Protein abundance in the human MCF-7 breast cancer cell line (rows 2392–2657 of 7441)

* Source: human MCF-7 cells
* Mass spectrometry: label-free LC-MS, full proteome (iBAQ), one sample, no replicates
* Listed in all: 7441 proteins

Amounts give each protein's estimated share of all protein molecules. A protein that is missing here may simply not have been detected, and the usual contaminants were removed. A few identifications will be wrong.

gene,accession,amount (ppm)
CDC42BPB,Q9Y5S2,44
SCAF8,Q9UPN6,44
NIP7,Q9Y221,44
CARS1,P49589,44
CHD1L,Q86WJ1,44
THOC2,Q8NI27,44
EXOSC10,Q01780,44
GTF3C4,Q9UKN8,44
EMC2,Q15006,44
TAF6,P49848,44
CPPED1,Q9BRF8,44
CCDC134,Q9H6E4,44
PUM1,Q14671,44
PUS1,Q9Y606,44
CMTR1,Q8N1G2,44
EXOC1,Q9NV70,43
GINS1,Q14691,43
TAF10,Q12962,43
NEDD8-MDP1,E9PL57,43
EPHB4,P54760,43
HMGCS1,Q01581,43
MRM3,Q9HC36,43
BNIP1,Q12981,43
MYEF2,Q9P2K5,43
VPS36,Q86VN1,43
FBXO22,Q8NEZ5,43
CYC1,P08574,43
KIFC1,Q9BW19,43
ARMT1,Q9H993,43
UFL1,O94874,43
CSTF3,Q12996,43
ACACA,Q13085,43
SYN2,Q92777,43
ELMO1,Q92556,43
C17orf75,Q9HAS0,43
STRN3,Q13033,43
MKI67,P46013,43
DTNBP1,Q96EV8,43
SLC2A1,P11166,43
PRIM1,P49642,43
UPF3B,Q9BZI7,42
TRIAP1,O43715,42
MRI1,Q9BV20,42
RRP1,P56182,42
AGR2,O95994,42
TMSB4X,P62328,42
NOB1,Q9ULX3,42
PIR,O00625,42
CLU,P10909,42
LPP,Q93052,42
RBM42,Q9BTD8,42
NDRG3,Q9UGV2,42
PLCB3,Q01970,42
ASH2L,Q9UBL3,42
MRPL44,Q9H9J2,42
SRPK2,P78362,42
FBXO3,Q9UK99,42
DCPS,Q96C86,42
TAF12,Q16514,42
ATXN1,P54253,42
UBE4A,Q14139,42
POLE4,Q9NR33,42
BABAM2,Q9NXR7,42
MAPRE2,Q15555,42
MRPL21,Q7Z2W9,42
TEX10,Q9NXF1,42
LRRC1,Q9BTT6,42
FKBP15,Q5T1M5,42
DFFA,O00273,42
S100A4,P26447,41
TRMT1L,Q7Z2T5,41
QKI,Q96PU8,41
ACYP1,P07311,41
UBR7,Q8N806,41
CAMLG,P49069,41
IRF2BP1,Q8IU81,41
GPAA1,O43292,41
GEMIN2,O14893,41
PSAP,P07602,41
DTWD1,Q8N5C7,41
METTL3,Q86U44,41
DDX47,Q9H0S4,41
RRP15,Q9Y3B9,41
SLC25A6,P12236,41
DDX39A,O00148,41
CAMK2G,Q13555,41
GCC1,Q96CN9,41
DDAH1,O94760,41
DNAJA3,Q96EY1,41
NOPCHAP1,Q8N5I9,41
TRUB1,Q8WWH5,41
DTD1,Q8TEA8,41
CUL4A,Q13619,41
FN3KRP,Q9HA64,41
TBCE,Q15813,41
HSD17B8,Q92506,41
RBM47,A0AV96,41
RPP25,Q9BUL9,41
EI24,O14681,41
TAOK3,Q9H2K8,41
OGFR,Q9NZT2,41
PPDPF,Q9H3Y8,41
MRPS11,P82912,40
NBN,O60934,40
TBCC,Q15814,40
SLC31A1,O15431,40
PWP1,Q13610,40
CRTC1,Q6UUV9,40
UBE3C,Q15386,40
CPSF1,Q10570,40
PRMT3,O60678,40
PLOD1,Q02809,40
GABPB1,Q06547,40
VIPAS39,Q9H9C1,40
EMC6,Q9BV81,40
RBPMS,Q93062,40
DCTN6,O00399,40
GMDS,O60547,40
MARK3,P27448,40
SPATA22,M0QY01,40
NECAP2,Q9NVZ3,40
NCAM2,O15394,40
CST3,P01034,40
SLC38A1,Q9H2H9,40
PPWD1,Q96BP3,40
LRATD2,Q96KN1,40
PNPO,Q9NVS9,40
NEDD4,P46934,40
EHD4,Q9H223,40
TMED8,Q6PL24,40
MAP1B,P46821,40
IWS1,Q96ST2,40
NUDT3,O95989,40
RAF1,P04049,40
ZC3H4,Q9UPT8,40
SPTLC2,O15270,40
GLS,O94925,39
RFC1,P35251,39
TFIP11,Q9UBB9,39
UBAP2,Q5T6F2,39
SLC27A2,O14975,39
EXOSC8,Q96B26,39
NPLOC4,Q8TAT6,39
ZFR,Q96KR1,39
PCLAF,Q15004,39
SNTB2,Q13425,39
PHF10,Q8WUB8,39
SENP3,Q9H4L4,39
NDUFV2,P19404,39
MRPS16,Q9Y3D3,39
PRMT6,Q96LA8,39
OGA,O60502,39
DNAJC13,O75165,39
HMG20B,Q9P0W2,39
PBRM1,Q86U86,39
ZCRB1,Q8TBF4,39
MRPS30,Q9NP92,39
MTRES1,Q9P0P8,38
NDUFA8,P51970,38
CHCHD3,Q9NX63,38
VMP1,Q96GC9,38
SRRM1,Q8IYB3,38
DTWD2,Q8NBA8,38
GIT1,Q9Y2X7,38
HACL1,Q9UJ83,38
DMAP1,Q9NPF5,38
CRYL1,Q9Y2S2,38
MAP3K2,Q9Y2U5,38
SVIP,Q8NHG7,38
OXSM,Q9NWU1,38
CCNB1,P14635,38
KYAT3,Q6YP21,38
TMED7/TICAM2,Q9Y3B3,38
VAMP3/VAMP2,Q15836,38
UBE2A,P49459,38
SARS2,M0R259,38
NDUFV3,P56181,38
YIF1B,Q5BJH7,38
PDLIM7,Q9NR12,38
COMMD1,Q8N668,38
SRSF4,Q08170,38
PLRG1,O43660,38
TTC4,O95801,38
EXOC8,Q8IYI6,38
CWF19L1,Q69YN2,38
NUCB2,P80303,38
NUP214,P35658,38
RSBN1,Q5VWQ0,38
MMTAG2,Q9BU76,38
PLEKHF1,Q96S99,38
NADK2,Q4G0N4,38
MPZL1,O95297,38
MLEC,Q14165,38
PPP1R10,Q96QC0,38
EML4,Q9HC35,38
PRKAG1,P54619,38
NFYC,Q13952,37
SDAD1,Q9NVU7,37
CNOT7,Q9UIV1,37
FAM114A2,Q9NRY5,37
GMPR2,Q9P2T1,37
ATP6V1H,Q9UI12,37
ALKBH5,Q6P6C2,37
C1D,Q13901,37
RHPN2,Q8IUC4,37
SPTBN2,O15020,37
BCL10,O95999,37
SLC37A4,O43826,37
TLK2,Q86UE8,37
PTRHD1,Q6GMV3,37
GLTP,Q9NZD2,37
WAC,Q9BTA9,37
ASAH1,Q13510,37
FHL1,Q13642,37
RPP38,P78345,37
TAF8,Q7Z7C8,37
RDH13,Q8NBN7,37
YLPM1,P49750,37
LRPAP1,P30533,37
MIF4GD,A9UHW6,37
USP3,Q9Y6I4,37
DCAF16,Q9NXF7,37
GSK3A,P49840,37
GTF2F1,P35269,37
GTPBP1,O00178,37
CDKN2AIP,Q9NXV6,37
MRPL10,Q7Z7H8,37
PDHX,O00330,37
RAB27A,P51159,37
RABEP2,Q9H5N1,37
LCMT1,Q9UIC8,37
ATP2A3,Q93084,37
EBAG9,O00559,37
NTPCR,Q9BSD7,37
SYVN1,Q86TM6,37
ACOT8,O14734,37
MSH3,P20585,37
PKN1,Q16512,36
TMEM70,Q9BUB7,36
ROCK2,O75116,36
PXN,P49023,36
ELOVL5,Q9NYP7,36
STAG2,Q8N3U4,36
COG1,Q8WTW3,36
TRMT5,Q32P41,36
EML2,O95834,36
PCCB,P05166,36
MLKL,Q8NB16,36
ACBD6,Q9BR61,36
SUPV3L1,Q8IYB8,36
LRRC40,Q9H9A6,36
MRPL46,Q9H2W6,36
FERMT2,Q96AC1,36
MRPL24,Q96A35,36
WASL,O00401,36
LARP4,Q71RC2,36
DRAP1,Q14919,36
DHX29,Q7Z478,36
PLEKHF2,Q9H8W4,36
MTHFD1L,Q6UB35,36
DIP2B,Q9P265,36
FXN,Q16595,36
GAK,O14976,36
IMPA1,P29218,36
NUP93,Q8N1F7,36
RIC8A,Q9NPQ8,36